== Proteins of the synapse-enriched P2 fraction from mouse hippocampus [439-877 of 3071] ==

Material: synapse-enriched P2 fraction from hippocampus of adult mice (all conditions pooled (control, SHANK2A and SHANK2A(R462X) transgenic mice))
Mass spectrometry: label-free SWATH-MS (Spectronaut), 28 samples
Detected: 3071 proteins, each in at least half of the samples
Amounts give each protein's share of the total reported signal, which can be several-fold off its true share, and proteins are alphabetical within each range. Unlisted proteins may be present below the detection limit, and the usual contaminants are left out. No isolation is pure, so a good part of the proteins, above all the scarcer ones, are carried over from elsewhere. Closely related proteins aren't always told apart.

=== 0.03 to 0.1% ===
gene	annotated in
Aak1	cell membrane and membrane
Abl2	cytoplasm and cytoskeleton
Acsl6	mitochondrion and peroxisome
Alb	secreted
Alcam	cell membrane and cell projection
Aldh6a1	mitochondrion
Aqp4	cell membrane and basolateral cell membrane
Atp6v1h	cytoplasmic vesicle and clathrin-coated vesicle membrane
Basp1	cell membrane and cell projection
Birc6	Golgi and endosome
Ca4	cell membrane
Cadm4	membrane
Cadps	synapse and cytoplasmic vesicle
Cct2	cytoplasm
Cct3	cytoplasm
Cct4	cytoplasm and melanosome
Cd200	cell membrane
Cd47	cell membrane
Cox6a1	mitochondrion
Cpe	cytoplasmic vesicle and secretory vesicle
Crym	cytoplasm
Ctnna2	cell membrane and cytoplasm
Ctsd	lysosome and melanosome
Ddost	endoplasmic reticulum
Dpysl3	cytoplasm and cell projection
Eef1b	
Eef1g	
Ehd3	recycling endosome membrane and cell membrane
Epb41l2	cytoplasm and cytoskeleton
Erp29	endoplasmic reticulum and melanosome
Fkbp1a	cytoplasm and cytosol
Fkbp2	endoplasmic reticulum
Flot2	cell membrane and membrane
Fntb	
Ganab	endoplasmic reticulum and Golgi
Gdap1	mitochondrion and cytoplasm
Gdi2	cytoplasm and membrane
Gfap	cytoplasm
Gja1	cell membrane and cell junction
Gk	mitochondrion and nucleus
Glo1	
Gnai2	cytoplasm and cytoskeleton
Golga5	Golgi
Gpr158	cell membrane and postsynaptic cell membrane
Gprin1	cell membrane and cell projection
Gpt2	
Grin2b	cell membrane and postsynaptic cell membrane
Hadha	mitochondrion
Herc4	cytoplasm and cytosol
Hras/Nras	cell membrane and Golgi
Hsd17b4	peroxisome
Impa1	cytoplasm
Kctd12	presynaptic cell membrane and postsynaptic cell membrane
Lancl1	cytoplasm and cell membrane
Mapre3	cytoplasm and cytoskeleton
Me1	cytoplasm
Mpp2	cell projection and dendrite
Mtarc2	mitochondrion and peroxisome
Mtch1	mitochondrion
Myadm	membrane
Myo5a	
Nceh1	cell membrane and microsome
Ndufb3	mitochondrion
Nherf1	cytoplasm and apical cell membrane
Nptx1	secreted and cytoplasmic vesicle
Nt5dc3	
Pcbp2	nucleus and cytoplasm
Pdcd6	endoplasmic reticulum and cytoplasmic vesicle
Pdia6	endoplasmic reticulum and cell membrane
Pebp1	cytoplasm
Phgdh	
Pi4ka	cytoplasm and cell membrane
Plcb1	nucleus and cytoplasm
Pld3	endoplasmic reticulum and lysosome
Prkaca/Prkacb	cytoplasm and cell membrane
Prkcb	cytoplasm and nucleus
Pygm	
Rab18	endoplasmic reticulum and Golgi
Rpl17	cytoplasm
Rpn1	endoplasmic reticulum
Rps11	cytoplasm and nucleus
Rps2	cytoplasm and nucleus
Rps23	cytoplasm and cytosol
Rps8	cytoplasm and membrane
Scn2b	cell membrane and cell projection
Sfxn1	mitochondrion
Sirt2	nucleus and cytoplasm
Skp1	
Slc1a4	membrane and melanosome
Slc2a1	cell membrane and photoreceptor inner segment
Slc2a3	cell membrane and perikaryon
Slc44a2	cell membrane and mitochondrion
Sphkap	cytoplasm
Srcin1	cytoplasm and cytoskeleton
Them4	cell membrane and cell projection
Tmem163	cytoplasmic vesicle and secretory vesicle
Tomm40	mitochondrion
Ttn	cytoplasm and nucleus
Tubb3	cytoplasm and cytoskeleton
Tufm	mitochondrion
Txn	nucleus and cytoplasm
Uba52/Rps27a/Ubb/…	cytoplasm and nucleus
Ube2v1/Ube2v2	nucleus
Vapb	endoplasmic reticulum
Ywhah	cytoplasm
Ywhaq	cytoplasm

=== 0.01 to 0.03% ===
gene	annotated in
Abi1	cytoplasm and nucleus
Acaa1a/Acaa1b	peroxisome
Acly	cytoplasm and cytosol
Acot13	cytoplasm and cytosol
Acot9/Acot10	mitochondrion
Acp1	cytoplasm
Actn1	cytoplasm and cytoskeleton
Actr1b	cytoplasm and cytoskeleton
Actr3b	cytoplasm and cytoskeleton
Adam11	presynaptic cell membrane and perikaryon
Adam23	cell membrane and secreted
Adcy9	cell membrane
Add1	cytoplasm and cytoskeleton
Add2	cytoplasm and cytoskeleton
Afg3l2	mitochondrion
Ahcyl2	cytoplasm and microsome
Aifm1	mitochondrion and cytoplasm
Ak1	cytoplasm
Ak3	mitochondrion
Akr1a1	cytoplasm and cytosol
Aldh2	mitochondrion
Aldh7a1	cytoplasm and cytosol
Ank1	cytoplasm and cytoskeleton
Ank3	cytoplasm and cytoskeleton
Ap3b2	cytoplasmic vesicle and clathrin-coated vesicle membrane
Apmap	membrane
Apoe	secreted and extracellular space
Arf6	cytoplasm and cytosol
Arhgef2	cytoplasm and cytoskeleton
Arl6ip5	endoplasmic reticulum and cell membrane
Arl8b	late endosome membrane and lysosome
Arpc3	cytoplasm and cytoskeleton
Asrgl1	cytoplasm
Atad3a	mitochondrion
Atl1	endoplasmic reticulum and Golgi
Atp1b3	apical cell membrane and basolateral cell membrane
Atp2b4	membrane and cell projection
Atp6v1d	membrane and cytoplasmic vesicle
Atp6v1g2	melanosome and cytoplasmic vesicle
Bin1	nucleus and cytoplasm
Bphl	mitochondrion
Bpnt1	
Bsg	cell membrane and photoreceptor inner segment
Cacna2d1	membrane and cell membrane
Cacna2d3	membrane
Camk2g	sarcoplasmic reticulum membrane
Cap1	cell membrane
Caskin1	cytoplasm
Cbr1	cytoplasm
Cct5	cytoplasm and cytoskeleton
Cct6a	cytoplasm
Cd81	cell membrane and basolateral cell membrane
Cdc42	cell membrane and midbody
Cdh2	cell membrane and sarcolemma
Cdk5	nucleus and cytoplasm
Cds2	endoplasmic reticulum
Cfl2	nucleus and cytoplasm
Cltb	cytoplasmic vesicle membrane and membrane
Clu	secreted and nucleus
Cmpk1	nucleus and cytoplasm
Cnr1	cell membrane and mitochondrion
Cnrip1	
Coro1c	cell membrane and cell projection
Cotl1	cytoplasm and cytoskeleton
Cplx2	cytoplasm and cytosol
Cpne4	
Cracdl	
Cse1l	cytoplasm and nucleus
Csnk2a1	nucleus
Cst3	secreted
Ctbp1	cytoplasm and nucleus
Ctnnb1	cytoplasm and nucleus
Ctnnd2	nucleus and cell junction
Cyb5b	mitochondrion
Cyb5r1	membrane
Cyfip1	cytoplasm and perinuclear region
Cyrib	membrane and mitochondrion
D1Pas1/Ddx3x/Ddx3y	
D430041D05Rik	
Dad1	endoplasmic reticulum
Dclk1	
Dctn2	cytoplasm and cytoskeleton
Decr1	mitochondrion
Dhrs1	endoplasmic reticulum
Diras2	cell membrane
Dlg3	
Dlgap1	cell membrane and postsynaptic density
Dmxl2	cytoplasmic vesicle and secretory vesicle
Dnajc5	cytoplasm and cytosol
Dnajc6	cytoplasmic vesicle and clathrin-coated vesicle
Dnm3	cytoplasm and cytoskeleton
Dpp10	cell membrane
Dpysl4	cytoplasm
Dync1h1	cytoplasm and cytoskeleton
Ehd1	recycling endosome membrane and early endosome membrane
Eif4a2	
Elfn2	membrane
Elmo2	cytoplasm and cytosol
Endod1	secreted
Epb41l1	cytoplasm and cytoskeleton
Epb41l3	cytoplasm and cytoskeleton
Epdr1	lysosome and secreted
Epha4	cell membrane and cell projection
Erc2	cytoplasm and synapse
Etfdh	mitochondrion
Exoc4	midbody and midbody ring
Exog	mitochondrion
Ezr	apical cell membrane and cell projection
Faah	endoplasmic reticulum and Golgi
Fabp5	cytoplasm and nucleus
Fahd2a	mitochondrion
Fam162a	mitochondrion
Farsb	cytoplasm
Fasn	cytoplasm and melanosome
Fbxo2	cytoplasm and microsome membrane
Fis1	mitochondrion and peroxisome
Fkbp3	nucleus
Flot1	cell membrane and endosome
Fscn1	cytoplasm and cytosol
Fus	nucleus
Gabbr2	cell membrane and postsynaptic cell membrane
Gabrb1	postsynaptic cell membrane and cell membrane
Gabrg2	postsynaptic cell membrane and cell membrane
Gatd3	mitochondrion
Gdap1l1	
Gfm2	mitochondrion
Glrx	cytoplasm
Gna13	membrane and melanosome
Gnb5	membrane
Gng12	cell membrane
Gng4	cell membrane
Gng7	cell membrane
Gpc1	cell membrane and endosome
Gpd1	cytoplasm
Gpd1l	cytoplasm
Gphn	postsynaptic cell membrane and cell membrane
Grin2a	cell projection and dendritic spine
Grk2	cytoplasm and cell membrane
Gsk3b	cytoplasm and nucleus
Gsta4	cytoplasm
Hadh	mitochondrion and nucleus
Hapln1	secreted and extracellular space
Hepacam	cytoplasm and cell membrane
Hexb	lysosome and cytoplasmic vesicle
Hip1r	cytoplasm and perinuclear region
Hist1h2bp/H2bc12/H2bc4/…	nucleus and chromosome
Hnrnpa3	nucleus
Hnrnpd	nucleus and cytoplasm
Hpcal1	membrane
Hprt1	cytoplasm
Hsd17b10	mitochondrion
Hsd17b12	endoplasmic reticulum
Hspa4	cytoplasm
Hsph1	cytoplasm and nucleus
Hyou1	endoplasmic reticulum
Iars2	mitochondrion
Kcna2	cell membrane and membrane
Kcnma1	cell membrane
Kif2a	cytoplasm and cytoskeleton
L1cam	cell membrane and cell projection
Lancl2	nucleus and cytoplasm
Lin7a	cell membrane and basolateral cell membrane
Lingo1	cell membrane
Lonp1	mitochondrion
Lrp1	cell membrane and membrane
Lrpprc	mitochondrion and nucleus
Lrrc57	membrane
Lrrc59	microsome membrane and endoplasmic reticulum
Lrrc7	cytoplasm and postsynaptic density
Lsamp	cell membrane
Lxn	cytoplasm
Maob	mitochondrion
Mcu	mitochondrion
Me3	mitochondrion
Mff	mitochondrion and peroxisome
Mfn2	mitochondrion
Mgll	cytoplasm and cytosol
Mpc2	mitochondrion
Mtdh	endoplasmic reticulum and nucleus
Mtfp1	mitochondrion
Mtx1	mitochondrion
Mul1	mitochondrion and peroxisome
Myh10	cell projection and lamellipodium
Ncald	
Ncam2	cell membrane
Ndufa11	mitochondrion
Ndufa6	mitochondrion
Ndufa7	mitochondrion
Ndufab1	mitochondrion
Ndufb11	mitochondrion
Ndufb4	mitochondrion
Ndufb7	mitochondrion
Necap1	cytoplasmic vesicle and clathrin-coated vesicle membrane
Negr1	cell membrane
Nomo1	endoplasmic reticulum
Npepps	cytoplasm and cytosol
Nptxr	membrane
Nrxn1	presynaptic cell membrane
Ntm	cell membrane
Numbl	cytoplasm
Ociad1	endosome
Ociad2	endosome and mitochondrion
Ogdhl	
Otub1	cytoplasm
Pabpc4	
Pafah1b2	cytoplasm
Park7	cell membrane and cytoplasm
Pcbp1	nucleus and cytoplasm
Pcca	mitochondrion
Pcdh1	
Pck2	mitochondrion
Pclo	presynaptic active zone
Pcmt1	cytoplasm and cytosol
Pcsk1n	secreted and Golgi
Pde1a	cell projection and cilium
Pde2a	cytoplasm and mitochondrion
Pdxk	cytoplasm and cytosol
Pfn2	cytoplasm and cytoskeleton
Pgm1	cytoplasm
Pgm2l1	cytoplasm and cytosol
Pkp4	cell junction and desmosome
Plppr2	membrane
Plppr4	postsynaptic density membrane
Plxna4	cell membrane
Por	endoplasmic reticulum
Ppa1	cytoplasm
Ppid	cytoplasm and nucleus
Ppp1cb	cytoplasm and nucleus
Ppp3cb	cytoplasm
Praf2	endosome membrane
Prkar1a	cell membrane
Prkar2a	cytoplasm and cell membrane
Prkar2b	cytoplasm and cell membrane
Prkcsh	endoplasmic reticulum
Psap	secreted and lysosome
Psat1	
Psd3	cell membrane and cell projection
Psma7	cytoplasm and nucleus
Pspc1	nucleus and nucleolus
Ptpa	cytoplasm and nucleus
Ptprs	cell membrane and cell projection
Ptprz1	cell membrane and secreted
Rab11fip5	cytoplasm and recycling endosome membrane
Rab21	endoplasmic reticulum and Golgi
Rab3b	cell membrane and Golgi
Rab5a	cell membrane and early endosome membrane
Rap1gds1	cytoplasm and cytosol
Rdh14	
Reep5	endoplasmic reticulum and sarcoplasmic reticulum membrane
Rhot1	mitochondrion
Rida	cytoplasm and nucleus
Rogdi	nucleus and presynapse
Rph3a	cytoplasmic vesicle and secretory vesicle
Rpl10/Rpl10l	cytoplasm
Rpl14	cytoplasm
Rpl18a	cytoplasm
Rpl23	cytoplasm
Rpl23a	cytoplasm and nucleus
Rpl24	cytoplasm
Rpl28	cytoplasm
Rpl30	cytoplasm
Rpl36	cytoplasm and cytosol
Rps14	cytoplasm and nucleus
Rps17	cytoplasm and nucleus
Rps19	cytoplasm and nucleus
Rps20	cytoplasm
Rps25	cytoplasm
Rps27/Rps27l	cytoplasm and nucleus
Rps28	cytoplasm and cytosol
Rps29	cytoplasm and cytosol
Rps3a	cytoplasm and nucleus
Rps4x	cytoplasm and nucleus
Rps5	cytoplasm and nucleus
Rufy3	cytoplasm and endomembrane system
Ryr2	sarcoplasmic reticulum membrane
Sacm1l	endoplasmic reticulum and Golgi
Sars1	cytoplasm and nucleus
Scamp1	Golgi and recycling endosome membrane
Sccpdh	
Scn2a	cell membrane
Sec22b	endoplasmic reticulum and Golgi
Septin11	cytoplasm and cytoskeleton
Sgip1	membrane and clathrin-coated pit
Sh3gl2	cytoplasm and membrane
Sh3glb2	cytoplasm
Shank1	cytoplasm and synapse
Shank2	apical cell membrane and cytoplasm
Shank3	cytoplasm and synapse
Slc25a1	mitochondrion
Slc25a23	mitochondrion
Slc25a51	mitochondrion
Slc30a3	cytoplasmic vesicle and secretory vesicle
Slc32a1	cytoplasmic vesicle membrane and presynapse
Slc38a3	cell membrane and basolateral cell membrane
Slc4a10	basolateral cell membrane and apical cell membrane
Snap47	endomembrane system and cytoplasm
Snap91	cell membrane and membrane
Snca	cytoplasm and membrane
Sncb	cytoplasm
Snd1	cytoplasm and nucleus
Snx12	membrane
Srpk2	cytoplasm and nucleus
St13	cytoplasm
Stip1	cytoplasm and nucleus
Stx7	early endosome membrane
Stxbp5l	cytoplasm and cell membrane
Surf4	endoplasmic reticulum and Golgi
Synpo	cytoplasm and cytoskeleton
Synpr	cytoplasmic vesicle and secretory vesicle
Syt12	cytoplasmic vesicle and secretory vesicle
Syt7	cell membrane and presynaptic cell membrane
Tagln3	
Tcp1	cytoplasm and cytosol
Timm50	mitochondrion
Tmem109	nucleus and endoplasmic reticulum
Tmem11	mitochondrion
Tmem126a	mitochondrion
Tmem33	endoplasmic reticulum and melanosome
Tmem35a	peroxisome and cytoplasmic vesicle
Tmx4	nucleus and endoplasmic reticulum
Tomm40l	mitochondrion
Tpm3	cytoplasm and cytoskeleton
Tpt1	cytoplasm
Tst	mitochondrion
Ubr4	cytoplasm and cytoskeleton
Ugp2	cytoplasm
Upf1	cytoplasm and p-body
Usp5	cytoplasm and stress granule
Vamp1	cytoplasmic vesicle and secretory vesicle
Vcan	secreted and extracellular space
Wipf3	cytoplasm
Xpot	nucleus and cytoplasm
Ywhab	cytoplasm and melanosome